## 2,6-Dihydroxypyridine

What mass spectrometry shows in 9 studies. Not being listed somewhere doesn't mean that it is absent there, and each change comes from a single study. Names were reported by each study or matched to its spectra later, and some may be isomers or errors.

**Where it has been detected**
- blood serum (Homo sapiens) | 2 studies
- feces (Homo sapiens) | 2 studies
- liver (Mus musculus) | 2 studies
- milk (Capra hircus) | 1 study
- pancreas (Homo sapiens) | 1 study
- extraocular muscle (Mus musculus) | 1 study

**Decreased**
- Crohn's disease vs healthy control, in serum of human adults: 1.8-fold (n=32)